TATA-binding protein-associated factor 2N-like (LOC103694865), Rattus norvegicus [A0A0G2JWR5]

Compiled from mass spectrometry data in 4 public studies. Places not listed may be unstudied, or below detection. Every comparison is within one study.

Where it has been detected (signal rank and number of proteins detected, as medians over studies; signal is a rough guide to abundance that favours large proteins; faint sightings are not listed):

thymus: rank 720 of 3800 (1 study)
heart: rank 1700 of 5500 (2 studies, 1000 to 2300)
neurointermediate lobe of pituitary: rank 3500 of 7800 (1 study)